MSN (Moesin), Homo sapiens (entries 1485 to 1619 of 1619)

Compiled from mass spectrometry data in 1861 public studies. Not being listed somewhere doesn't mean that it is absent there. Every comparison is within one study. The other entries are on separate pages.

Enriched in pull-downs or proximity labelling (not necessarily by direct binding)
- HA-SARS-CoV-2 ORF3 pull-down vs control pull-down — anti-HA pull-downs from human A549 cells expressing HA-tagged viral proteins — 2.8x (n=4)
- nanoparticle set A enrichment vs no nanoparticles — human cerebrospinal fluid peptides in the flow-through of mixed-mode anion exchange glycopeptide enrichment — 8.4x (n=2)
- mutant GFP-ELOF1 pull-down vs GFP alone, untreated — GFP pull-downs from chromatin-enriched fractions of human cells — quantified only in ELOF1 mutant (n=4)
- PHB2-BirA*-Flag pull-down vs BirA*-Flag alone — streptavidin pull-downs from human cultured cells expressing BirA*-Flag fusions — 3.4x (n=3)
- LNA phosphorothioate SSO pull-down vs beads alone — streptavidin bead pull-downs from lysates of differentiated human KM571 muscle cells — 7.2x (n=3)
- APEX2-CFTR WT pull-down vs non-transfected cells — streptavidin pull-downs of biotinylated proteins from human HEK293 cells — 46x (n=3)
- 10 µM P4:30 probe vs DMSO without probe — streptavidin pull-downs of probe-labeled proteins from HEK293 cell lysate — 2.2x (n=4, technical repeats)
- APEX-ABCC4 vs knockout cells without APEX construct, DMSO-treated — streptavidin pull-downs of APEX-ABCC4 proximity labeling in ABCC4-knockout HEK293 cells — quantified only in ABCC4 DMSO (n=2)
- TurboID-NUDT5 vs TurboID-GFP — streptavidin pull-downs from human HEK293 Flp-In cells expressing doxycycline-induced TurboID-NUDT5, grown with adenosine and biotin vs streptavidin pull-downs from human HEK293 Flp-In cells expressing doxycycline-induced TurboID-GFP, grown with adenosine and biotin — 2.2x (n=3)
- hydroxylamine-treated (S-palmitoylated protein enrichment) vs no hydroxylamine control — acyl-biotin exchange streptavidin pull-downs from human HEK293 cells — 4.6x (n=4)
- anti-HIC1 pull-down vs IgG control pull-down at 24 h — induced regulatory T cells differentiated in culture from human umbilical cord blood CD4+ T cells — 340x (n=9)
- Kv1.3-TurboID fusion pull-down vs non-TurboID control pull-down — streptavidin pull-downs of biotinylated proteins from human Jurkat T cells — 10x (n=3)
- V5-FLI1 wild-type pull-down vs untransduced cells — anti-V5 pull-downs from human MEG-01 megakaryoblastic cells — 5x (n=4)
- TLR7 probe vs IgG control — streptavidin pull-downs of cell-surface proximity-labelled human MEL562 melanoma cells — 7.9x (n=3)
- poly(I:C) vs poly(C) — nucleic acid affinity pull-downs from lysates of human THP-1 cells — 36x (n=4)
- surface-biotinylated capture vs control capture, hypoxia — streptavidin pull-downs from human U87MG glioma cells — 7.9x (n=3)
- endocytosed biotinylated capture vs control capture, normoxia — streptavidin pull-downs from human U87MG glioma cells — 7.1x (n=3)
- FRS2-APEX2 pull-down vs FRS2-mNeonGreen no-APEX control, in serum-free medium — streptavidin pull-downs of biotin-phenol-labeled proteins from human UW228 medulloblastoma cells expressing FRS2 fusions — 2.7x (n=3)

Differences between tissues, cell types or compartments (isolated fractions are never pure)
- embryonal carcinoma cells vs foreskin fibroblasts — Homo sapiens — 1.7x lower (n=3)
- late vs early endosomes, infected without amphotericin B — Homo sapiens A549 cells — 1.8x lower (n=3)
- primary adipocytes vs stromal vascular fraction — Homo sapiens — 1.5x lower (n=7)
- anion exchange early peak vs protein extract — guanidine-HCl extracts of thoracic aortic aneurysm tissue from patients — 2x lower (n=3)
- heparin cation exchange peak vs protein extract — guanidine-HCl extracts of thoracic aortic aneurysm tissue from patients — 12x higher (n=4)
- EV-rich SEC fraction vs bulk protein SEC fraction — Homo sapiens ascites — 110x higher (n=12)
- density fraction 7 (mitochondria-enriched EVs) vs fraction 4 (endo-lysosomal-enriched EVs) — extracellular vesicles isolated by density gradient from postmortem brain tissue of individuals with Alzheimer's disease — 2x lower (n=8)
- density fraction 8 vs fraction 1 — extracellular vesicles isolated by density gradient from postmortem brain tissue of individuals with Alzheimer's disease — 2.2x lower (n=5)
- immune-enriched vs tumor-enriched cellular neighborhood — archival FFPE triple-negative breast cancer tissue, laser-microdissected cellular neighborhoods — 1.7x higher (n=4)
- CAF secretome vs colorectal cancer cell secretome — Homo sapiens culture medium — 1.8x higher (n=9)
- P1 subpopulation vs unfractionated bulk sEVs — Homo sapiens cardiac progenitor cells extracellular vesicles — 2.5x higher (n=4)
- P1 vs P2 subpopulation — small extracellular vesicles from human cardiac progenitor cell cultures, SEC-separated — 3.3x higher (n=4)
- nucleus vs cytosol, resting cells — Homo sapiens CD4+ T cells — 3.9x lower (n=3)
- membrane/organelle fraction vs cytosol, resting cells — Homo sapiens CD4+ T cells — 2.3x lower (n=3)
- extracellular vesicles vs input CSF — Homo sapiens cerebrospinal fluid — 3.5x higher (n=2, technical repeats)
- cortical plate vs ventricular zone — microdissected layers of human developing neocortex — 6.2x lower (n=4, technical repeats)
- nucleus vs cytoplasm in mock-infected cells — Homo sapiens cultured cells — 2.5x lower (n=4)
- dermal interstitial fluid vs blood plasma — Homo sapiens — 5.6x higher (n=5)
- dorsal subventricular zone vs cerebral cortex — formalin-fixed paraffin-embedded mid-gestation human fetal brain tissue (14-16 gestational weeks) — 3.4x higher (n=6)
- embryonic stem cells vs foreskin fibroblasts — Homo sapiens — 4x lower (n=3)
- epithelium overlying fibroblastic foci vs IPF alveoli — laser-capture microdissected formalin-fixed lung tissue from humans — 1.7x lower (n=11)
- FOXJ1-positive vs FOXJ1-negative epithelium — laser-microdissected epithelial cells from human fallopian tube lesions and high-grade serous carcinoma — 2.2x lower (n=25)
- fibroblasts vs embryonic stem cells — Homo sapiens — 2.4x higher (n=3)
- fibroblastic focus vs adjacent alveoli — Homo sapiens — 1.5x lower (n=6)
- fibroblasts vs iPSCs — Homo sapiens — 2.8x higher (n=3)
- foreskin fibroblasts vs H9 embryonic stem cells — Homo sapiens — 2.2x higher (n=3)
- foreskin fibroblasts vs HS980 embryonic stem cells — Homo sapiens — 1.6x higher (n=3)
- tumor cell regions vs cancer-associated fibroblast regions — Homo sapiens — 2.2x lower (n=3)
- HBMEC/ciB vs hCMEC/D3 plasma membrane — Homo sapiens plasma membrane — 2x higher (n=3)
- immortalized HCMEC/D3 cells vs primary HBMVEC — Homo sapiens — 1.6x lower (n=3)
- nuclear fraction vs cytoplasmic fraction — Homo sapiens HEK293F cells — 2.8x lower (n=4)
- microsomes vs cell lysate — human HEK293T cells expressing cleavable epitope-tagged REEP5 — 1.5x lower (n=3)
- microsomes vs cell lysate — human HEK293T cells expressing cleavable epitope-tagged SEC61b — 1.5x lower (n=3)
- hepatic stellate cells vs hepatocytes — Homo sapiens — 4.3x higher (n=3)
- HepG2 cells vs PH5CH hepatocytes — Homo sapiens — 350x lower (n=3)
- HLE cells vs PH5CH hepatocytes — Homo sapiens — 1.5x lower (n=3)
- HT-29 cells vs iPSCs — Homo sapiens — 1.5x higher (n=3)
- Huh-7 Lunet hepatoma cells vs HEK293 cells — Homo sapiens — 1.6x lower (n=4)
- HUVECs vs iPSCs — Homo sapiens — 9.9x higher (n=3)
- hiPS cells vs HEK293 cells, both carrying inducible KRAB-dCas9 — Homo sapiens — 2.4x higher (n=3)
- neurites vs somata, wild-type ZNF804A — Homo sapiens iPSC-derived cortical neurons — 1.7x higher (n=5)
- KURAMOCHI vs OVSAHO cells — Homo sapiens — 2.5x higher (n=6)
- KURAMOCHI vs NIHOVCAR3 cells — Homo sapiens — 3.8x higher (n=6)
- KURAMOCHI vs CAOV3 cells — Homo sapiens — 2.2x higher (n=6)
- liver sinusoidal endothelial cells vs hepatocytes — Homo sapiens — 4.3x higher (n=3)
- low-density vs normal-density neutrophils, both from G-CSF-treated donors — Homo sapiens — 2.3x lower (n=6)
- MCF-7 vs HEK293 cells — Homo sapiens — 5x lower (n=3)
- MDA-MB-231 exosomes vs MCF7 exosomes — Homo sapiens extracellular vesicles — 13x higher (n=4)
- MoVes vs small EVs — extracellular vesicles from human MDA-MB-231 breast cancer cells — 2.7x higher (n=3)
- hSYN1::dTomato+ neurons vs SOX2::EGFP+ progenitors at day 40 — Homo sapiens — 1.4x lower (n=3)
- hSYN1::dTomato+ neurons vs SOX2::EGFP+ progenitors at day 60 — Homo sapiens — 1.9x lower (n=3)
- hSYN1::dTomato+ neurons vs SOX2::EGFP+ progenitors at day 90 — Homo sapiens — 1.9x lower (n=3)
- hSYN1::dTomato+ neurons vs SOX2::EGFP+ progenitors at day 120 — Homo sapiens — 1.5x lower (n=3)
- stroma vs tumor epithelium — Homo sapiens — 1.9x higher (n=15)
- PC3 vs 22RV1 cells, both vehicle controls in full medium — Homo sapiens — 2.1x higher (n=2)
- large EVs vs small EVs, both from non-demented controls — Homo sapiens prefrontal cortex — 6x higher (n=3, technical repeats)
- red blood cells vs dermal interstitial fluid — Homo sapiens — 13x lower (n=5)
- RKO cells vs iPSCs — Homo sapiens — 5.3x lower (n=3)
- SCC-25 cells vs HSC-6 cells — Homo sapiens — 1.7x higher (n=3)
- tumor cell compartment vs stroma compartment, primary tumor — Homo sapiens — 18x lower (n=12)
- small extracellular vesicles vs cell lysate — human SW480 colorectal cancer cells — 11x higher (n=3)
- large extracellular vesicles vs cell lysate — human SW480 colorectal cancer cells — 9.9x higher (n=3)
- small membrane-bound remnants vs cell lysate — human SW480 colorectal cancer cells — 2.7x higher (n=3)
- small extracellular vesicles vs cell lysate — human SW620 colorectal cancer cells — 11x higher (n=3)
- large extracellular vesicles vs cell lysate — human SW620 colorectal cancer cells — 10x higher (n=3)
- small membrane-bound remnants vs cell lysate — human SW620 colorectal cancer cells — 2.6x higher (n=3)
- synovial fluid vs blood plasma — Homo sapiens — 3.8x higher (n=9)
- extruded nanovesicles vs whole cell lysate — Homo sapiens trophectoderm stem cells — 4.3x lower (n=5)
- extracellular vesicles vs whole cell lysate — Homo sapiens trophectoderm stem cells — 5.4x higher (n=6)
- white matter vs cortex in control brain — laser-microdissected formalin-fixed post-mortem human brain tissue — 3x higher (n=3)

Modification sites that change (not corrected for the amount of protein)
- K139 ubiquitination (GlyGly-Lys) (P26038): SARS-CoV-2 infection (24 h) vs mock — human A549-ACE2 cells — 3.4x higher (n=4)
- K139 ubiquitylation (GlyGly on lysine) (P26038): atrial fibrillation vs sinus rhythm — left atrial appendage tissue of patients undergoing cardiac valve surgery — 1.6x higher (n=3)
- K162 acetylation (P26038): HDAC2 knockout with catalytically inactive HDAC2 vs wild type — human HAP1 cells — 2x lower (n=3)
- K162 acetylation (P26038): HDAC3 knockout with catalytically inactive HDAC3 vs wild type — human HAP1 cells — 1.5x lower (n=3)
- K165 ubiquitylation (GlyGly on lysine) (P26038): atrial fibrillation vs sinus rhythm — left atrial appendage tissue of patients undergoing cardiac valve surgery — 2.2x higher (n=3)
- K262 acetylation (P26038): HDAC3 knockout with catalytically inactive HDAC3 vs wild type — human HAP1 cells — 1.6x lower (n=3)
- K352 ubiquitylation (GlyGly on lysine) (P26038): atrial fibrillation vs sinus rhythm — left atrial appendage tissue of patients undergoing cardiac valve surgery — 2.5x higher (n=3)
- K514 acetylation (P26038): HDAC2 knockout with catalytically inactive HDAC2 vs wild type — human HAP1 cells — 2x lower (n=3)
- K514 acetylation (P26038): HDAC3 knockout with catalytically inactive HDAC3 vs wild type — human HAP1 cells — 1.4x lower (n=3)
- K568 acetylation (P26038): HDAC2 knockout with catalytically inactive HDAC2 vs wild type — human HAP1 cells — 1.8x lower (n=3)
- K568 acetylation (P26038): HDAC3 knockout with catalytically inactive HDAC3 vs wild type — human HAP1 cells — 1.5x lower (n=3)
- S384 phosphorylation (P26038): 30 min anti-IgM stimulation vs unstimulated, both with DMSO solvent — human BL-2 Burkitt lymphoma cells — 2.5x higher (n=2)
- S384 phosphorylation (P26038): vvDD-IL2 vaccinia virus infection vs mock — human PANC-1 pancreatic carcinoma cells — 4.1x higher (n=4)
- S384 phosphorylation (P26038): okadaic acid vs untreated — human retinal pigment epithelial cells — 3.1x higher (n=3)
- S384 phosphorylation (P26038): 4 days vs 0 min of differentiation — human pluripotent stem cells differentiating into cerebral organoids — 2x higher (n=4)
- S384 phosphorylation (P26038): 8 days vs 0 min of differentiation — human pluripotent stem cells differentiating into cerebral organoids — 3.1x higher (n=4)
- S384 phosphorylation (P26038): lipid-tethered Siglec-9 glycopolypeptide vs vehicle, both with LPS for 5 min — CMAS knockout THP-1 macrophages stimulated with LPS — 1.3x higher (n=3)
- S407 phosphorylation (P26038): 10% serum (10 min) vs untreated — human cardiac myocytes (HCM) in culture — 2.5x higher (n=4)
- S407 phosphorylation (P26038): 10% serum (10 min) vs untreated — human HaCaT cells — 19x higher (n=4)
- S407 phosphorylation (P26038): monkeypox virus infection (24 h) vs mock — human foreskin fibroblast HFF-1 cells — quantified only in MPXV 24 h (n=5)
- S407 phosphorylation (P26038): activation for 15 min vs unstimulated — human Jurkat T cells — 2x lower (n=3)
- S407 phosphorylation (P26038): activation for 6 h vs unstimulated — human Jurkat T cells — 2.6x lower (n=3)
- S407 phosphorylation (P26038): overnight delay vs direct processing, both snap-frozen — mononuclear cells from acute myeloid leukemia patient blood, snap-frozen — 26x higher (n=2)
- S407 phosphorylation (P26038): vvDD-IL2 vaccinia virus infection vs mock — human PANC-1 pancreatic carcinoma cells — 3.6x higher (n=4)
- S407 phosphorylation (P26038): USP7 inhibitor (2 h) vs untreated — human retinal pigment epithelial cells — 4.5x lower (n=3)
- S407 phosphorylation (P26038): USP7 inhibitor (4 h) vs untreated — human retinal pigment epithelial cells — 5.2x lower (n=2)
- S407 phosphorylation (P26038): okadaic acid vs untreated — human retinal pigment epithelial cells — 3.1x lower (n=3)
- S407 phosphorylation (P26038): DYRK1B-SFB overexpression (doxycycline, 36 h) vs DYRK1B control line — human RPE1 epithelial cells — 1.8x higher (n=2)
- S429 phosphorylation (P26038): SCF (30 min) vs untreated — human skin-derived mast cells cultured from skin — 3.1x higher (n=3)
- S429 phosphorylation (P26038): SCF (30 min) vs untreated — human skin-derived mast cells cultured from foreskin tissue — 3.1x higher (n=3)
- S440 phosphorylation (P26038): 30 min anti-IgM stimulation vs unstimulated, both with DMSO solvent — human BL-2 Burkitt lymphoma cells — 1.5x higher (n=2)
- S527 phosphorylation (P26038): 10% serum (10 min) vs untreated — human cardiac myocytes (HCM) in culture — 2.4x higher (n=4)
- S527 phosphorylation (P26038): VEGFA (15 min) vs untreated — human coronary artery endothelial cells in culture — quantified only in VEGFA 15 min (n=4)
- S527 phosphorylation (P26038): 10% serum (10 min) vs untreated — human ML-1 cells — 130x higher (n=4)
- S527 phosphorylation (P26038): DYRK1B-SFB overexpression (doxycycline, 36 h) vs DYRK1B control line — human RPE1 epithelial cells — 1.6x higher (n=2)
- S536 phosphorylation (P26038): 10% serum (10 min) vs untreated — human ML-1 cells — 3x higher (n=4)
- S576 phosphorylation (P26038): SARS-CoV-2 infection (24 h) vs mock — human A549-ACE2 cells — 1.8x higher (n=3)
- S576 phosphorylation (P26038): monkeypox virus infection (12 h) vs mock — human foreskin fibroblast HFF-1 cells — 2.1x higher (n=5)
- S576 phosphorylation (P26038): monkeypox virus infection (24 h) vs mock — human foreskin fibroblast HFF-1 cells — 5x higher (n=5)
- S576 phosphorylation (P26038): overnight delay vs direct processing, both snap-frozen — mononuclear cells from acute myeloid leukemia patient blood, snap-frozen — 2.3x higher (n=2)
- S576 phosphorylation (P26038): GLP-1 (100 nM) vs buffer with 10 mM glucose — human pancreatic islets from an organ donor — 2.2x lower (n=4)
- T235 phosphorylation (P26038): additional 10% serum (10 min) vs untreated — human SU-DHL-4 cells — 18x higher (n=4)
- T299 phosphorylation (P26038): 30 min anti-IgM stimulation vs unstimulated, both with DMSO solvent — human BL-2 Burkitt lymphoma cells — 2.3x higher (n=2)
- T509 phosphorylation (P26038): vvDD-IL2 vaccinia virus infection vs mock — human PANC-1 pancreatic carcinoma cells — 1.5x higher (n=4)
- T526 phosphorylation (P26038): 10% serum (10 min) vs untreated — human ML-1 cells — 3.4x higher (n=4)
- T558 phosphorylation (P26038): 18 nM carfilzomib (24 h) vs DMSO — human MM.1S multiple myeloma cells — 12x higher (n=3)
- T558 phosphorylation (P26038): z-VAD-FMK added to carfilzomib vs carfilzomib alone — human MM.1S multiple myeloma cells — 1.8x lower (n=3)